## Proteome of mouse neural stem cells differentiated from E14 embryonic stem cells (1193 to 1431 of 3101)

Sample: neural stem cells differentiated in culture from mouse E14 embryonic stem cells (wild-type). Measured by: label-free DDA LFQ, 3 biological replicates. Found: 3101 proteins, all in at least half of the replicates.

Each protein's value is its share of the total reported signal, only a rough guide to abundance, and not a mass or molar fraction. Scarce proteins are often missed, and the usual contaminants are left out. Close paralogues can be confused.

Symbol,Protein name,Share (%)
Tyms,Thymidylate synthase,0.012
Farsa,Phenylalanine--tRNA ligase alpha subunit,0.012
Dctn2,Dynactin subunit 2,0.012
Rpa2,Replication protein A 32 kDa subunit,0.012
Dlat,"Dihydrolipoyllysine-residue acetyltransferase component of pyruvate dehydrogenase complex, mitochondrial",0.012
Timm13,Mitochondrial import inner membrane translocase subunit Tim13,0.012
Vapb,Vesicle-associated membrane protein-associated protein B,0.012
Med4,Mediator of RNA polymerase II transcription subunit 4,0.012
Acin1,Apoptotic chromatin condensation inducer in the nucleus,0.012
Ndufs6,"NADH dehydrogenase [ubiquinone] iron-sulfur protein 6, mitochondrial",0.012
Impa1,Inositol monophosphatase 1,0.012
Psap,Prosaposin,0.012
Nisch,Nischarin,0.012
Stk24,Serine/threonine-protein kinase 24,0.012
Hip1,Huntingtin-interacting protein 1,0.012
Pafah1b1,Platelet-activating factor acetylhydrolase IB subunit beta,0.012
Rad50,DNA repair protein RAD50,0.012
Utp14a,U3 small nucleolar RNA-associated protein 14 homolog A,0.012
Dlst,"Dihydrolipoyllysine-residue succinyltransferase component of 2-oxoglutarate dehydrogenase complex, mitochondrial",0.012
Cks2,Cyclin-dependent kinases regulatory subunit 2,0.012
Idh2,"Isocitrate dehydrogenase [NADP], mitochondrial",0.012
Rpf2,Ribosome production factor 2 homolog,0.011
Map1b,Microtubule-associated protein 1B,0.011
Usp10,Ubiquitin carboxyl-terminal hydrolase 10,0.011
Hmgn5,High mobility group nucleosome-binding domain-containing protein 5,0.011
Srrm1,Serine/arginine repetitive matrix protein 1,0.011
Sephs2,"Selenide, water dikinase 2",0.011
Dnm1l,Dynamin-1-like protein,0.011
Esf1,ESF1 homolog,0.011
Cand2,Cullin-associated NEDD8-dissociated protein 2,0.011
Nudt5,ADP-sugar pyrophosphatase,0.011
Psmd9,26S proteasome non-ATPase regulatory subunit 9,0.011
Bid,BH3-interacting domain death agonist,0.011
Scyl1,N-terminal kinase-like protein,0.011
Cdk7,Cyclin-dependent kinase 7,0.011
Atp6v1h,V-type proton ATPase subunit H,0.011
Mtx2,Metaxin-2,0.011
Ctr9,RNA polymerase-associated protein CTR9 homolog,0.011
Lrpap1,Alpha-2-macroglobulin receptor-associated protein,0.011
Gid8,Glucose-induced degradation protein 8 homolog,0.011
Ndufab1,"Acyl carrier protein, mitochondrial",0.011
Rab2a/Rab2b,Ras-related protein Rab-2A,0.011
Ptpn2,Tyrosine-protein phosphatase non-receptor type 2,0.011
Etfb,Electron transfer flavoprotein subunit beta,0.011
Qki,KH domain-containing RNA-binding protein QKI,0.011
Tex10,Testis-expressed protein 10,0.011
Rab1b,Ras-related protein Rab-1B,0.011
Mta2,Metastasis-associated protein MTA2,0.011
Sh3bgrl,Adapter Sh3bgrl,0.011
Creb1/Atf1,Cyclic AMP-responsive element-binding protein 1,0.011
Tomm70,Mitochondrial import receptor subunit TOM70,0.011
Dbnl,Drebrin-like protein,0.011
Ubl5,Ubiquitin-like protein 5,0.011
Akap8,A-kinase anchor protein 8,0.011
Podxl,Podocalyxin,0.011
Cstf3,Cleavage stimulation factor subunit 3,0.011
Snap23,Synaptosomal-associated protein 23,0.011
Pc,"Pyruvate carboxylase, mitochondrial",0.011
Pus7,Pseudouridylate synthase 7 homolog,0.011
Pcnp,PEST proteolytic signal-containing nuclear protein,0.011
Trp53i11,Tumor protein p53-inducible protein 11,0.011
Wdr12,Ribosome biogenesis protein WDR12,0.011
Slc16a3,Monocarboxylate transporter 4,0.011
Scaf8,SR-related and CTD-associated factor 8,0.011
Ubfd1,Ubiquitin domain-containing protein UBFD1,0.011
Xrn2,5'-3' exoribonuclease 2,0.011
Prpf40a,Pre-mRNA-processing factor 40 homolog A,0.011
Dmap1,DNA methyltransferase 1-associated protein 1,0.011
Unc45a,Protein unc-45 homolog A,0.011
Lamp1,Lysosome-associated membrane glycoprotein 1,0.011
Arpc5,Actin-related protein 2/3 complex subunit 5,0.011
Cul5,Cullin-5,0.011
Aldh7a1,Alpha-aminoadipic semialdehyde dehydrogenase,0.011
Ttf2,Transcription termination factor 2,0.011
Cops4,COP9 signalosome complex subunit 4,0.011
Ssr4,Translocon-associated protein subunit delta,0.011
Qdpr,Dihydropteridine reductase,0.011
Plpbp,Pyridoxal phosphate homeostasis protein,0.011
Nckap1,Nck-associated protein 1,0.011
Smarce1,SWI/SNF-related matrix-associated actin-dependent regulator of chromatin subfamily E member 1,0.01
Acaa1a/Acaa1b,"3-ketoacyl-CoA thiolase A, peroxisomal",0.01
Ncapd2,Condensin complex subunit 1,0.01
Plch1/Plch2,"1-phosphatidylinositol 4,5-bisphosphate phosphodiesterase eta-1",0.01
Pdcl3,Phosducin-like protein 3,0.01
Rcn1,Reticulocalbin-1,0.01
Wdr77,Methylosome protein WDR77,0.01
Paf1,RNA polymerase II-associated factor 1 homolog,0.01
Anxa7,Annexin A7,0.01
Slirp,"SRA stem-loop-interacting RNA-binding protein, mitochondrial",0.01
Actr2,Actin-related protein 2,0.01
Gar1,H/ACA ribonucleoprotein complex subunit 1,0.01
Mtrex,Exosome RNA helicase MTR4,0.01
Ppat,Amidophosphoribosyltransferase,0.01
Vrk1,Serine/threonine-protein kinase VRK1,0.01
Cnot1,CCR4-NOT transcription complex subunit 1,0.01
Pdhb,"Pyruvate dehydrogenase E1 component subunit beta, mitochondrial",0.01
Atxn2l,Ataxin-2-like protein,0.01
Seh1l,Nucleoporin SEH1,0.01
Srsf9,Serine/arginine-rich splicing factor 9,0.01
Rab9a,Ras-related protein Rab-9A,0.01
Bcas2,Pre-mRNA-splicing factor SPF27,0.01
Psmg1,Proteasome assembly chaperone 1,0.01
Gmfb,Glia maturation factor beta,0.01
Rbpms2,RNA-binding protein with multiple splicing 2,0.01
Cbr3,Carbonyl reductase [NADPH] 3,0.01
Edf1,Endothelial differentiation-related factor 1,0.01
Lypla1,Acyl-protein thioesterase 1,0.01
Swi5,DNA repair protein SWI5 homolog,0.01
Plaa,Phospholipase A-2-activating protein,0.01
Hsd17b10,3-hydroxyacyl-CoA dehydrogenase type-2,0.01
Ap2m1,AP-2 complex subunit mu,0.01
Ranbp3,Ran-binding protein 3,0.01
Emd,Emerin,0.01
Sptbn1,"Spectrin beta chain, non-erythrocytic 1",0.01
RO60,RNA-binding protein Ro60,0.01
Pitpnb,Phosphatidylinositol transfer protein beta isoform,0.01
Rps6ka1,Ribosomal protein S6 kinase alpha-1,0.01
Nifk,MKI67 FHA domain-interacting nucleolar phosphoprotein,0.01
Rnh1,Ribonuclease inhibitor,0.01
Anxa11,Annexin A11,0.01
Cttn,Src substrate cortactin,0.01
Cdk11b,Cyclin-dependent kinase 11B,0.01
Ndufs4,"NADH dehydrogenase [ubiquinone] iron-sulfur protein 4, mitochondrial",0.0099
Anapc1,Anaphase-promoting complex subunit 1,0.0099
Metap2,Methionine aminopeptidase 2,0.0099
Cops8,COP9 signalosome complex subunit 8,0.0099
Ccdc12,Coiled-coil domain-containing protein 12,0.0099
Cnn1,Calponin-1,0.0099
Dnajb11,DnaJ homolog subfamily B member 11,0.0098
Ebna1bp2,Probable rRNA-processing protein EBP2,0.0098
Myg1,MYG1 exonuclease,0.0098
Dis3,Exosome complex exonuclease RRP44,0.0098
Naa15,"N-alpha-acetyltransferase 15, NatA auxiliary subunit",0.0098
Hsd17b4,Peroxisomal multifunctional enzyme type 2,0.0098
Oga,Protein O-GlcNAcase,0.0098
Wdr18,WD repeat-containing protein 18,0.0098
Hcfc1,Host cell factor 1,0.0098
Rbm7,RNA-binding protein 7,0.0098
Gpx1,Glutathione peroxidase 1,0.0098
Cyfip1/Cyfip2,Cytoplasmic FMR1-interacting protein 1,0.0098
Stub1,E3 ubiquitin-protein ligase CHIP,0.0097
Chmp1a,Charged multivesicular body protein 1a,0.0097
Nmral1,NmrA-like family domain-containing protein 1,0.0097
Arid1a,AT-rich interactive domain-containing protein 1A,0.0097
Pdha1,"Pyruvate dehydrogenase E1 component subunit alpha, somatic form, mitochondrial",0.0097
Hmgcr,3-hydroxy-3-methylglutaryl-coenzyme A reductase,0.0097
Erp44,Endoplasmic reticulum resident protein 44,0.0096
Trip12,E3 ubiquitin-protein ligase TRIP12,0.0096
Tm9sf3,Transmembrane 9 superfamily member 3,0.0096
Sh3glb1,Endophilin-B1,0.0096
Ddi2,Protein DDI1 homolog 2,0.0096
Dld,"Dihydrolipoyl dehydrogenase, mitochondrial",0.0096
H1-0,Histone H1.0,0.0096
Cherp,Calcium homeostasis endoplasmic reticulum protein,0.0096
Ddx19a,ATP-dependent RNA helicase DDX19A,0.0096
Gatd1,Glutamine amidotransferase-like class 1 domain-containing protein 1,0.0095
Orc2,Origin recognition complex subunit 2,0.0095
Polr2e,"DNA-directed RNA polymerases I, II, and III subunit RPABC1",0.0095
Kif1a,Kinesin-like protein KIF1A,0.0095
Wdr75,WD repeat-containing protein 75,0.0095
Prkacb,cAMP-dependent protein kinase catalytic subunit beta,0.0095
Etfa,"Electron transfer flavoprotein subunit alpha, mitochondrial",0.0095
Diaph1,Protein diaphanous homolog 1,0.0094
Ncaph,Condensin complex subunit 2,0.0094
Enpp3,Ectonucleotide pyrophosphatase/phosphodiesterase family member 3,0.0094
Morf4l2,Mortality factor 4-like protein 2,0.0094
Lig3,DNA ligase 3,0.0094
Blvrb,Flavin reductase (NADPH),0.0094
Hexim1,Protein HEXIM1,0.0094
Poldip2,Polymerase delta-interacting protein 2,0.0094
Slc16a1,Monocarboxylate transporter 1,0.0094
Nde1/Ndel1,Nuclear distribution protein nudE homolog 1,0.0094
Prpsap2,Phosphoribosyl pyrophosphate synthase-associated protein 2,0.0093
Spcs2,Signal peptidase complex subunit 2,0.0093
Edc4,Enhancer of mRNA-decapping protein 4,0.0093
Lman1,Protein ERGIC-53,0.0093
Noc4l,Nucleolar complex protein 4 homolog,0.0093
Pitrm1,"Presequence protease, mitochondrial",0.0093
Tsnax,Translin-associated protein X,0.0093
Atp6v1f,V-type proton ATPase subunit F,0.0093
Uhrf1,E3 ubiquitin-protein ligase UHRF1,0.0093
Niban2,Protein Niban 2,0.0093
Cebpz,CCAAT/enhancer-binding protein zeta,0.0093
Ctnnbl1,Beta-catenin-like protein 1,0.0093
Numa1,Nuclear mitotic apparatus protein 1,0.0093
Cul1,Cullin-1,0.0093
Sod2,"Superoxide dismutase [Mn], mitochondrial",0.0093
Tpm2,Tropomyosin beta chain,0.0092
Mtch2,Mitochondrial carrier homolog 2,0.0092
Pds5b,Sister chromatid cohesion protein PDS5 homolog B,0.0092
Nans,N-acetylneuraminate-9-phosphate synthase,0.0092
Txndc12,Thioredoxin domain-containing protein 12,0.0092
Orc6,Origin recognition complex subunit 6,0.0092
Sec13,Protein SEC13 homolog,0.0092
Idh3g,"Isocitrate dehydrogenase [NAD] subunit gamma 1, mitochondrial",0.0092
Spr,Sepiapterin reductase,0.0092
Cstf2t,Cleavage stimulation factor subunit 2 tau variant,0.0092
Hdgfl2,Hepatoma-derived growth factor-related protein 2,0.0091
Snx5,Sorting nexin-5,0.0091
Zwint,Outer kinetochore KNL1 complex subunit ZWINT,0.0091
Eif4ebp2,Eukaryotic translation initiation factor 4E-binding protein 2,0.0091
Oat,"Ornithine aminotransferase, mitochondrial",0.0091
Cycs,"Cytochrome c, somatic",0.0091
Hspa14,Heat shock 70 kDa protein 14,0.0091
Nif3l1,NIF3-like protein 1,0.0091
Emg1,Ribosomal RNA small subunit methyltransferase NEP1,0.009
Yap1,Transcriptional coactivator YAP1,0.009
Lta4h,Leukotriene A-4 hydrolase,0.009
Uqcrq,Cytochrome b-c1 complex subunit 8,0.009
Mpi,Mannose-6-phosphate isomerase,0.009
U2surp,U2 snRNP-associated SURP motif-containing protein,0.009
Cops7b,COP9 signalosome complex subunit 7b,0.009
Tcerg1,Transcription elongation regulator 1,0.009
Tomm34,Mitochondrial import receptor subunit TOM34,0.009
Uqcrh,"Cytochrome b-c1 complex subunit 6, mitochondrial",0.009
Atp6v1d,V-type proton ATPase subunit D,0.009
Bcam,Basal cell adhesion molecule,0.009
Mrps28,Small ribosomal subunit protein bS1m,0.009
Tia1,Cytotoxic granule associated RNA binding protein TIA1,0.009
Pspc1,Paraspeckle component 1,0.009
Atp5mg,"ATP synthase F(0) complex subunit g, mitochondrial",0.0089
Stoml2,"Stomatin-like protein 2, mitochondrial",0.0089
Usp9x,Ubiquitin carboxyl-terminal hydrolase 9X,0.0089
Prdx3,"Thioredoxin-dependent peroxide reductase, mitochondrial",0.0089
Glg1,Golgi apparatus protein 1,0.0089
Poldip3,Polymerase delta-interacting protein 3,0.0089
Brd4,Bromodomain-containing protein 4,0.0089
Nudcd2,NudC domain-containing protein 2,0.0089
Hadha,"Trifunctional enzyme subunit alpha, mitochondrial",0.0089
Ddx46,Probable ATP-dependent RNA helicase DDX46,0.0089
Atad1,Outer mitochondrial transmembrane helix translocase,0.0089
Swap70,Switch-associated protein 70,0.0088
Pum3,Pumilio homolog 3,0.0088
Memo1,Protein MEMO1,0.0088
Arpc1b,Actin-related protein 2/3 complex subunit 1B,0.0088
Mtdh,Protein LYRIC,0.0088
Cops3,COP9 signalosome complex subunit 3,0.0088
Fam98b,Protein FAM98B,0.0088
Mcmbp,Mini-chromosome maintenance complex-binding protein,0.0088